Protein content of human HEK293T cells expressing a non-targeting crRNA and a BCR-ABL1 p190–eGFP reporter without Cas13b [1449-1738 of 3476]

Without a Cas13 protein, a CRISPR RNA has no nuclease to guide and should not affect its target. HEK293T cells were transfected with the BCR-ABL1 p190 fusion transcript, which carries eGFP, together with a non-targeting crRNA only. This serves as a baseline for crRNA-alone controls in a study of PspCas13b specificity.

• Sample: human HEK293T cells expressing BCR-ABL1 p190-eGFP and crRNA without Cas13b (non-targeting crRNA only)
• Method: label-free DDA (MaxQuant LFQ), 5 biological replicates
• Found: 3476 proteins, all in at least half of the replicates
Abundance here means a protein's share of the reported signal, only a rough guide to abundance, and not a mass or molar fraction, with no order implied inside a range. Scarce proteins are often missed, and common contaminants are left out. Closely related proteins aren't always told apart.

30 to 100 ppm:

| Gene name | Accession |
| --- | --- |
| AAGAB | Q6PD74 |
| AAMP | Q13685 |
| ABHD14B | Q96IU4 |
| ABT1 | Q9ULW3 |
| ACADSB | P45954 |
| ACBD3 | Q9H3P7 |
| ACO1 | P21399 |
| ADISSP | Q9GZN8 |
| AGTRAP | Q6RW13 |
| AIP | O00170 |
| ANXA11 | P50995 |
| ANXA7 | P20073 |
| AP1M1 | Q9BXS5 |
| AP2A1 | O95782 |
| AP2M1 | Q96CW1 |
| AP2S1 | P53680 |
| AP3D1 | O14617 |
| ARL1 | P40616 |
| ARL3 | P36405 |
| ARPC5L | Q9BPX5 |
| ATP6V1G1 | O75348 |
| ATXN2L | Q8WWM7 |
| B4DLN1 | B4DLN1 |
| BAZ1B | Q9UIG0 |
| BCS1L | Q9Y276 |
| BLVRB | P30043 |
| BPNT1 | O95861 |
| BRCC3 | P46736 |
| CADM1 | Q9BY67 |
| CAPN1 | P07384 |
| CAPN2 | P17655 |
| CAPNS1 | P04632 |
| CARHSP1 | Q9Y2V2 |
| CARS1 | P49589 |
| CCAR1 | Q8IX12 |
| CCDC47 | Q96A33 |
| CCDC6 | Q16204 |
| CDK5 | Q00535 |
| CEP170 | Q5SW79 |
| CKAP5 | Q14008 |
| CKS1B | P61024 |
| CLPB | Q9H078 |
| CLUH | O75153 |
| CMBL | Q96DG6 |
| COASY | Q13057 |
| COPS8 | Q99627 |
| CPSF2 | Q9P2I0 |
| CPT2 | P23786 |
| CPVL | Q9H3G5 |
| CSK | P41240 |
| CSNK1E | P49674 |
| CSNK2A2 | P19784 |
| CTH | P32929 |
| CUL1 | Q13616 |
| CWC27 | Q6UX04 |
| CYB5R1 | Q9UHQ9 |
| CYFIP1 | Q7L576 |
| DCUN1D5 | Q9BTE7 |
| DCXR | Q7Z4W1 |
| DDAH1 | O94760 |
| DDI2 | Q5TDH0 |
| DDX20 | Q9UHI6 |
| DDX41 | Q9UJV9 |
| DDX42 | Q86XP3 |
| DDX47 | Q9H0S4 |
| DDX51 | Q8N8A6 |
| DEGS1 | O15121 |
| DHCR7 | Q9UBM7 |
| DHFR | P00374 |
| DIMT1 | Q9UNQ2 |
| DNAJA3 | Q96EY1 |
| DNTTIP2 | Q5QJE6 |
| DPH2 | Q9BQC3 |
| DPM1 | O60762 |
| DPP3 | Q9NY33 |
| DRAP1 | Q14919 |
| DTD1 | Q8TEA8 |
| DUSP3 | P51452 |
| DYNC1I2 | Q13409 |
| DYNLRB1/DYNLRB2 | Q9NP97 |
| ECPAS | Q5VYK3 |
| EDC4 | Q6P2E9 |
| EIF1B | O60739 |
| EIF2A | Q9BY44 |
| EIF2AK2 | P19525 |
| EMC7 | Q9NPA0 |
| EXOSC10 | Q01780 |
| EXOSC2 | Q13868 |
| EXOSC5 | Q9NQT4 |
| FANCD2 | Q9BXW9 |
| FIS1 | Q9Y3D6 |
| FKBP10 | Q96AY3 |
| FKBP2 | P26885 |
| FKBP5 | Q13451 |
| FKBP8 | Q14318 |
| FMR1 | Q06787 |
| FXR2 | P51116 |
| GAA | P10253 |
| GABARAPL2 | P60520 |
| GALNT2 | Q10471 |
| GAMT | Q14353 |
| GEMIN4 | P57678 |
| GET3 | O43681 |
| GGH | Q92820 |
| GLA | P06280 |
| GMFB | P60983 |
| GORASP2 | Q9H8Y8 |
| GPKOW | Q92917 |
| GRK2 | P25098 |
| GSTK1 | Q9Y2Q3 |
| GTF2F1 | P35269 |
| HAX1 | O00165 |
| HEXB | P07686 |
| HSDL2 | Q6YN16 |
| HSPA13 | P48723 |
| HTATSF1 | O43719 |
| HTT | P42858 |
| HYPK | Q9NX55 |
| IMP3 | Q9NV31 |
| IMPA1 | P29218 |
| INTS3 | Q68E01 |
| IPO9 | Q96P70 |
| IRAK1 | P51617 |
| JPT2 | Q9H910 |
| KDM1A | O60341 |
| KIF5B | P33176 |
| KLC1 | Q07866 |
| KPNA1 | P52294 |
| LAMP1 | P11279 |
| LAMTOR1 | Q6IAA8 |
| LRATD2 | Q96KN1 |
| LRPAP1 | P30533 |
| LSM12 | Q3MHD2 |
| LYAR | Q9NX58 |
| MACROD1 | Q9BQ69 |
| MAP1LC3B/MAP1LC3B2 | Q9GZQ8 |
| MAP3K7 | O43318 |
| MAPRE2 | Q15555 |
| MARCKSL1 | P49006 |
| MCCC2 | Q9HCC0 |
| MCMBP | Q9BTE3 |
| MLEC | Q14165 |
| MPHOSPH10 | O00566 |
| MRE11 | P49959 |
| MRPL11 | Q9Y3B7 |
| MRPL15 | Q9P015 |
| MRPL17 | Q9NRX2 |
| MRPL3 | P09001 |
| MRPS12 | O15235 |
| MRPS16 | Q9Y3D3 |
| MRPS23 | Q9Y3D9 |
| MRPS27 | Q92552 |
| MRPS31 | Q92665 |
| MRPS35 | P82673 |
| MRPS7 | Q9Y2R9 |
| MRPS9 | P82933 |
| MSH2 | P43246 |
| MYG1 | Q9HB07 |
| NAE1 | Q13564 |
| NAPA | P54920 |
| NCAPG | Q9BPX3 |
| NCBP2 | P52298 |
| NCKAP1 | Q9Y2A7 |
| NCOR1 | O75376 |
| NDUFAF3 | Q9BU61 |
| NDUFB10 | O96000 |
| NDUFB9 | Q9Y6M9 |
| NDUFV1 | P49821 |
| NDUFV2 | P19404 |
| NHP2 | Q9NX24 |
| NIPSNAP2 | O75323 |
| NIT2 | Q9NQR4 |
| NKRF | O15226 |
| NNT | Q13423 |
| NOL10 | Q9BSC4 |
| NOL11 | Q9H8H0 |
| NOMO2/NOMO3 | Q5JPE7 |
| NPC2 | P61916 |
| NRAS/HRAS | P01111 |
| NT5DC1 | Q5TFE4 |
| NTMT1 | Q9BV86 |
| NUDT1 | P36639 |
| NUDT2 | P50583 |
| NUP133 | Q8WUM0 |
| NUP214 | P35658 |
| NUP43 | Q8NFH3 |
| NUP85 | Q9BW27 |
| ORC2 | Q13416 |
| OXSR1 | O95747 |
| PAIP1 | Q9H074 |
| PAK2 | Q13177 |
| PAPOLA | P51003 |
| PARN | O95453 |
| PDCD4 | Q53EL6 |
| PDE12 | Q6L8Q7 |
| PDS5B | Q9NTI5 |
| PDXK | O00764 |
| PELO | Q9BRX2 |
| PEPD | P12955 |
| PFDN6 | O15212 |
| PITRM1 | Q5JRX3 |
| PLEC | Q15149 |
| PMPCB | O75439 |
| POLDIP3 | Q9BY77 |
| POLR2B | P30876 |
| POLR2C | P19387 |
| POR | P16435 |
| PPID | Q08752 |
| PPIG | Q13427 |
| PPME1 | Q9Y570 |
| PPP1R7 | Q15435 |
| PPP4C | P60510 |
| PQBP1 | O60828 |
| PRPF4 | O43172 |
| PSMG1 | O95456 |
| PSMG3 | Q9BT73 |
| PSPH | P78330 |
| PTPA | Q15257 |
| PTPN11 | Q06124 |
| PUM3 | Q15397 |
| PYGB | P11216 |
| QDPR | P09417 |
| QKI | Q96PU8 |
| RABL6 | Q3YEC7 |
| RAE1 | P78406 |
| RANBP2 | P49792 |
| RANBP3 | Q9H6Z4 |
| RAVER1 | Q8IY67 |
| RBM10 | P98175 |
| RBM26 | Q5T8P6 |
| RBM42 | Q9BTD8 |
| RDH11 | Q8TC12 |
| RECQL | P46063 |
| REEP5 | Q00765 |
| RFC4 | P35249 |
| RHEB | Q15382 |
| RIDA | P52758 |
| RNF126 | Q9BV68 |
| RPRD1B | Q9NQG5 |
| RRBP1 | Q9P2E9 |
| RRP1 | P56182 |
| RRS1 | Q15050 |
| RSU1 | Q15404 |
| SART3 | Q15020 |
| SCRN1 | Q12765 |
| SEC23IP | Q9Y6Y8 |
| SEPHS1 | P49903 |
| SH3GL1 | Q99961 |
| SLC2A1 | P11166 |
| SLC39A7 | Q92504 |
| SLTM | Q9NWH9 |
| SMPD4 | Q9NXE4 |
| SNX12 | Q9UMY4 |
| SPCS2 | Q15005 |
| SPCS3 | P61009 |
| SRI | P30626 |
| STAG2 | Q8N3U4 |
| STK26 | Q9P289 |
| SUCLA2 | Q9P2R7 |
| SYAP1 | Q96A49 |
| SYNJ2BP | P57105 |
| TBC1D4 | O60343 |
| THOC2 | Q8NI27 |
| TIGAR | Q9NQ88 |
| TIMM17B | O60830 |
| TIMM23/TIMM23B | O14925 |
| TM9SF3 | Q9HD45 |
| TMED4 | Q7Z7H5 |
| TMEM14C | Q9P0S9 |
| TMEM167A | Q8TBQ9 |
| TMEM205 | Q6UW68 |
| TRMT112 | Q9UI30 |
| TSR1 | Q2NL82 |
| TTC1 | Q99614 |
| TWF1 | Q12792 |
| UBA5 | Q9GZZ9 |
| UBA6 | A0AVT1 |
| UBE2S | Q16763 |
| UBR4 | Q5T4S7 |
| USO1 | O60763 |
| USP10 | Q14694 |
| UTP15 | Q8TED0 |
| VAMP3 | Q15836 |
| VPS26A | O75436 |
| VTA1 | Q9NP79 |
| WBP11 | Q9Y2W2 |
| WDR5 | P61964 |
| XPNPEP1 | Q9NQW7 |
| XPO7 | Q9UIA9 |
| YARS2 | Q9Y2Z4 |